PC O-40:3

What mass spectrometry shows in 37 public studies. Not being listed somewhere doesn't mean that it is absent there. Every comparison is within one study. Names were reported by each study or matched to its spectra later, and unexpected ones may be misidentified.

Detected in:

* liver (Mus musculus) | 6 studies
* blood serum (Homo sapiens) | 4 studies
* blood plasma (Homo sapiens) | 3 studies
* blood serum (Mus musculus) | 3 studies
* blood plasma (Mus musculus) | 2 studies
* brain (Mus musculus) | 2 studies
* blood serum (Rattus norvegicus) | 2 studies
* blood plasma (Rattus norvegicus) | 2 studies
* blood serum (Bos taurus) | 1 study
* skeletal muscle (Danio rerio) | 1 study
* melanoma xenograft tumor (Homo sapiens with Mus musculus) | 1 study
* 22Rv1 cells (Homo sapiens) | 1 study
* induced pluripotent stem cells (Homo sapiens) | 1 study
* pluripotent stem cells (Homo sapiens) | 1 study
* hepatocytes (Homo sapiens) | 1 study
* brain organoids (Homo sapiens) | 1 study
* HepG2 cells (Homo sapiens) | 1 study
* prostate cell lines (Homo sapiens) | 1 study
* superior frontal grey matter (Homo sapiens) | 1 study
* superior frontal white matter (Homo sapiens) | 1 study
* superior parietal grey matter (Homo sapiens) | 1 study
* superior parietal white matter (Homo sapiens) | 1 study
* feces (Homo sapiens) | 1 study
* MIA PaCa-2 cells (Homo sapiens) | 1 study
* blood (Homo sapiens) | 1 study
* peritoneal fluid (Homo sapiens) | 1 study
* C2C12 cells (Mus musculus) | 1 study
* spinal cord (Mus musculus) | 1 study
* heart (Mus musculus) | 1 study
* mPDAC1 cells (Mus musculus) | 1 study
* pancreatic cancer cells (Mus musculus) | 1 study
* blood serum (Oncorhynchus mykiss) | 1 study
* liver (Rattus norvegicus) | 1 study
* hippocampus (Rattus norvegicus) | 1 study

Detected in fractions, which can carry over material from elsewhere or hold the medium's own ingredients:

* endometrial mesenchymal stem cells, culture medium (Homo sapiens) | 1 study
* blood plasma, HDL (Homo sapiens) | 1 study

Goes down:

* liver of adult male C57BL/6 mice; macrophage Hif1a knockout vs wild type, maternal high-fat diet and control diet for offspring: 3.7x (n=5)
* spinal cord of Plp1-iCKO-Myrf mice; Cre-positive (Myrf loss) vs Cre-negative, 12 weeks after tamoxifen: 2.7x (n=5)
* spinal cord of Plp1-iCKO-Myrf mice; Cre-positive (Myrf loss) vs Cre-negative, 18 weeks after tamoxifen: 4x (n=8)
* spinal cord of Plp1-iCKO-Myrf mice; Cre-positive (Myrf loss) vs Cre-negative, 24 weeks after tamoxifen: 4.7x (n=3)